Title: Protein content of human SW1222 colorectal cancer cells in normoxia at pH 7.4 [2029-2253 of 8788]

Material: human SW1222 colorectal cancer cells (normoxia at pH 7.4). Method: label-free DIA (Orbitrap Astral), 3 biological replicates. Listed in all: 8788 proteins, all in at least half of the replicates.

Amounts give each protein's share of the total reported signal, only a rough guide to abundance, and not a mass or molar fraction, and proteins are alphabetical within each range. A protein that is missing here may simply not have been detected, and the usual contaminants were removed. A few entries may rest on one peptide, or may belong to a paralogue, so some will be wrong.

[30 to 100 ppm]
symbol	description
AARS2	Alanine--tRNA ligase, mitochondrial
ACBD3	Golgi resident protein GCP60
ACO1	Cytoplasmic aconitate hydratase
ACSF3	Malonate--CoA ligase ACSF3, mitochondrial
ADD3	Gamma-adducin
ADGRG1	Adhesion G-protein coupled receptor G1
ADISSP	Adipose-secreted signaling protein
AGFG1	Arf-GAP domain and FG repeat-containing protein 1
AIFM2	Ferroptosis suppressor protein 1
AK6	Adenylate kinase isoenzyme 6
ALCAM	CD166 antigen
ALG5	Dolichyl-phosphate beta-glucosyltransferase
ALMS1	Centrosome-associated protein ALMS1
AQR	RNA helicase aquarius
ARFGAP2	ADP-ribosylation factor GTPase-activating protein 2
ARGLU1	Arginine and glutamate-rich protein 1
ARHGAP18	Rho GTPase-activating protein 18
ARHGEF16	Rho guanine nucleotide exchange factor 16
ARHGEF18	Rho guanine nucleotide exchange factor 18
ARL1	ADP-ribosylation factor-like protein 1
ARL3	ADP-ribosylation factor-like protein 3
ASH2L	Set1/Ash2 histone methyltransferase complex subunit ASH2
ATP5ME	ATP synthase F(0) complex subunit e, mitochondrial
BAIAP2L1	BAR/IMD domain-containing adapter protein 2-like 1
BAZ1B	Tyrosine-protein kinase BAZ1B
BCAS2	Pre-mRNA-splicing factor SPF27
CARS1	Cysteine--tRNA ligase, cytoplasmic
CAT	Catalase
CBX1	Chromobox protein homolog 1
CCDC51	Mitochondrial potassium channel
CD9	CD9 antigen
CDC42EP4	Cdc42 effector protein 4
CEMIP2	Cell surface hyaluronidase CEMIP2
CEP43	Centrosomal protein 43
CFDP1	Craniofacial development protein 1
CHAF1A	Chromatin assembly factor 1 subunit A
CHEK1	Serine/threonine-protein kinase Chk1
CHLSN	Protein cholesin
CIR1	Corepressor interacting with RBPJ 1
CKAP5	Cytoskeleton-associated protein 5
CLTB	Clathrin light chain B
CLYBL	Citramalyl-CoA lyase, mitochondrial
CNOT1	CCR4-NOT transcription complex subunit 1
COPS8	COP9 signalosome complex subunit 8
CORO7	Coronin-7
COTL1	Coactosin-like protein
CPSF3	Cleavage and polyadenylation specificity factor subunit 3
CPSF4	Cleavage and polyadenylation specificity factor subunit 4
CRYBG1	Beta/gamma crystallin domain-containing protein 1
CSTF1	Cleavage stimulation factor subunit 1
CSTF2	Cleavage stimulation factor subunit 2
CTBP1	C-terminal-binding protein 1
CTPS2	CTP synthase 2
CTSA	Lysosomal protective protein
CUL3	Cullin-3
CUL4A	Cullin-4A
DARS2	Aspartate--tRNA ligase, mitochondrial
DDX56	Probable ATP-dependent RNA helicase DDX56
DHODH	Dihydroorotate dehydrogenase (quinone), mitochondrial
DHX34	Probable ATP-dependent RNA helicase DHX34
DLG1	Disks large homolog 1
DNAJB14	DnaJ homolog subfamily B member 14
EDC3	Enhancer of mRNA-decapping protein 3
EGLN1	Egl nine homolog 1
EIF1AX	Eukaryotic translation initiation factor 1A, X-chromosomal
EIF2AK2	Interferon-induced, double-stranded RNA-activated protein kinase
EIF3G	Eukaryotic translation initiation factor 3 subunit G
EIF3K	Eukaryotic translation initiation factor 3 subunit K
ENAH	Protein enabled homolog
EPDR1	Mammalian ependymin-related protein 1
ERAP1	Endoplasmic reticulum aminopeptidase 1
ERBIN	Erbin
EXD2	Exonuclease 3'-5' domain-containing protein 2
FANCI	Fanconi anemia group I protein
FBLIM1	Filamin-binding LIM protein 1
FRG1	Protein FRG1
FUNDC2	FUN14 domain-containing protein 2
FXN	Frataxin, mitochondrial
GALNT1	Polypeptide N-acetylgalactosaminyltransferase 1
GALNT2	Polypeptide N-acetylgalactosaminyltransferase 2
GBF1	Golgi-specific brefeldin A-resistance guanine nucleotide exchange factor 1
GEMIN4	Gem-associated protein 4
GLA	Alpha-galactosidase A
GLB1	Beta-galactosidase
GLYR1	Cytokine-like nuclear factor N-PAC
GMPR2	GMP reductase 2
GOLGA3	Golgin subfamily A member 3
GOLIM4	Golgi integral membrane protein 4
GOSR2	Golgi SNAP receptor complex member 2
GRWD1	Glutamate-rich WD repeat-containing protein 1
GTF2F1	General transcription factor IIF subunit 1
GTF3C5	General transcription factor 3C polypeptide 5
GUK1	Guanylate kinase
HACD2	Very-long-chain (3R)-3-hydroxyacyl-CoA dehydratase 2
HAUS8	HAUS augmin-like complex subunit 8
HEXIM1	Protein HEXIM1
HIBADH	3-hydroxyisobutyrate dehydrogenase, mitochondrial
HINT2	Adenosine 5'-monophosphoramidase HINT2
HMBS	Porphobilinogen deaminase
HSPBP1	Hsp70-binding protein 1
IGBP1	Immunoglobulin-binding protein 1
IMPDH1	Inosine-5'-monophosphate dehydrogenase 1
INTS3	Integrator complex subunit 3
ISY1	Pre-mRNA-splicing factor ISY1 homolog
KIAA1143	Uncharacterized protein KIAA1143
KIF2C	Kinesin-like protein KIF2C
KRI1	Protein KRI1 homolog
LAS1L	Ribosomal biogenesis protein LAS1L
LIMS1	LIM and senescent cell antigen-like-containing domain protein 1
LRBA	Lipopolysaccharide-responsive and beige-like anchor protein
LRP5	Low-density lipoprotein receptor-related protein 5
LSM3	U6 snRNA-associated Sm-like protein LSm3
LSS	Lanosterol synthase
LYN	Tyrosine-protein kinase Lyn
MAD1L1	Mitotic spindle assembly checkpoint protein MAD1
MAP2K3	Dual specificity mitogen-activated protein kinase kinase 3
MBNL3	Muscleblind-like protein 3
METTL13	eEF1A lysine and N-terminal methyltransferase
MLKL	Mixed lineage kinase domain-like protein
MORC3	MORC family CW-type zinc finger protein 3
MRPL58	Large ribosomal subunit protein mL62
MRPL9	Large ribosomal subunit protein bL9m
MRPS16	Small ribosomal subunit protein bS16m
MTDH	Protein LYRIC
MTHFD1L	Monofunctional C1-tetrahydrofolate synthase, mitochondrial
MTHFS	5-formyltetrahydrofolate cyclo-ligase
MYO15B	Unconventional myosin-XVB
NAE1	NEDD8-activating enzyme E1 regulatory subunit
NAPRT	Nicotinate phosphoribosyltransferase
NCBP1	Nuclear cap-binding protein subunit 1
NDC1	Nucleoporin NDC1
NDUFA1	NADH dehydrogenase [ubiquinone] 1 alpha subcomplex subunit 1
NDUFS2	NADH dehydrogenase [ubiquinone] iron-sulfur protein 2, mitochondrial
NECAP2	Adaptin ear-binding coat-associated protein 2
NELFA	Negative elongation factor A
NFIC	Nuclear factor 1 C-type
NFKB1	Nuclear factor NF-kappa-B p105 subunit
NIPSNAP2	Protein NipSnap homolog 2
NOC3L	Nucleolar complex protein 3 homolog
NT5C3A	Cytosolic 5'-nucleotidase 3A
NUDT19	Acyl-coenzyme A diphosphatase NUDT19
NUDT4B	Diphosphoinositol polyphosphate phosphohydrolase NUDT4B
NUMB	Protein numb homolog
NUP88	Nuclear pore complex protein Nup88
OGT	UDP-N-acetylglucosamine--peptide N-acetylglucosaminyltransferase 110 kDa subunit
P4HA1	Prolyl 4-hydroxylase subunit alpha-1
PAPOLA	Poly(A) polymerase alpha
PAPSS1	Bifunctional 3'-phosphoadenosine 5'-phosphosulfate synthase 1
PARN	Poly(A)-specific ribonuclease PARN
PDCD11	Protein RRP5 homolog
PELP1	Proline-, glutamic acid- and leucine-rich protein 1
PFDN1	Prefoldin subunit 1
PLAA	Phospholipase A-2-activating protein
PM20D2	Xaa-Arg dipeptidase
PMM2	Phosphomannomutase 2
POLR1E	DNA-directed RNA polymerase I subunit RPA49
PPP2R5D	Serine/threonine-protein phosphatase 2A 56 kDa regulatory subunit delta isoform
PPP4C	Serine/threonine-protein phosphatase 4 catalytic subunit
PREP	Prolyl endopeptidase
PRKAR1A	cAMP-dependent protein kinase type I-alpha regulatory subunit
PTGES2	Prostaglandin E synthase 2
PUM3	Pumilio homolog 3
PYGL	Glycogen phosphorylase, liver form
QTRT1	Queuine tRNA-ribosyltransferase catalytic subunit 1
RAB5B	Ras-related protein Rab-5B
RAD9A	Cell cycle checkpoint control protein RAD9A
RBM27	RNA-binding protein 27
RCN1	Reticulocalbin-1
RDH13	Retinol dehydrogenase 13
RFC3	Replication factor C subunit 3
RNF20	E3 ubiquitin-protein ligase BRE1A
RPAP3	RNA polymerase II-associated protein 3
RPL36AL	Ribosomal protein eL42-like
SACM1L	Phosphatidylinositol-3-phosphatase SAC1
SAMHD1	Deoxynucleoside triphosphate triphosphohydrolase SAMHD1
SCARB1	Scavenger receptor class B member 1
SCYL1	N-terminal kinase-like protein
SDAD1	Protein SDA1 homolog
SDE2	Splicing regulator SDE2
SDHC	Succinate dehydrogenase cytochrome b560 subunit, mitochondrial
SH3GLB1	Endophilin-B1
SIAE	Sialate O-acetylesterase
SLC25A11	Mitochondrial 2-oxoglutarate/malate carrier protein
SLC25A12	Electrogenic aspartate/glutamate antiporter SLC25A12, mitochondrial
SLC27A4	Long-chain fatty acid transport protein 4
SMAP1	Stromal membrane-associated protein 1
SMARCE1	SWI/SNF-related matrix-associated actin-dependent regulator of chromatin subfamily E member 1
SNAP29	Synaptosomal-associated protein 29
SNRPC	U1 small nuclear ribonucleoprotein C
SNX27	Sorting nexin-27
SPCS3	Signal peptidase complex subunit 3
SRC	Proto-oncogene tyrosine-protein kinase Src
SSU72	RNA polymerase II subunit A C-terminal domain phosphatase SSU72
STAU2	Double-stranded RNA-binding protein Staufen homolog 2
STRBP	Spermatid perinuclear RNA-binding protein
TBL2	Transducin beta-like protein 2
TGS1	Trimethylguanosine synthase
TIGAR	Fructose-2,6-bisphosphatase TIGAR
TJP3	Tight junction protein ZO-3
TLE3	Transducin-like enhancer protein 3
TMX2	Thioredoxin-related transmembrane protein 2
TNS4	Tensin-4
TOR3A	Torsin-3A
TP53BP1	TP53-binding protein 1
TREX1	Three-prime repair exonuclease 1
TRIM41	E3 ubiquitin-protein ligase TRIM41
TRRAP	Transformation/transcription domain-associated protein
TSN	Translin
UBE2O	(E3-independent) E2 ubiquitin-conjugating enzyme
USP15	Ubiquitin carboxyl-terminal hydrolase 15
USP39	Ubiquitin carboxyl-terminal hydrolase 39
UTP14A	U3 small nucleolar RNA-associated protein 14 homolog A
UTP20	Small subunit processome component 20 homolog
VGLL4	Transcription cofactor vestigial-like protein 4
VRK1	Serine/threonine-protein kinase VRK1
VWA8	von Willebrand factor A domain-containing protein 8
WASL	Actin nucleation-promoting factor WASL
WIPF2	WAS/WASL-interacting protein family member 2
WTAP	Pre-mRNA-splicing regulator WTAP
XPNPEP3	Xaa-Pro aminopeptidase 3
XRCC1	DNA repair protein XRCC1
YIPF4	Protein YIPF4
YLPM1	YLP motif-containing protein 1
ZFR	Zinc finger RNA-binding protein
ZNF622	Cytoplasmic 60S subunit biogenesis factor ZNF622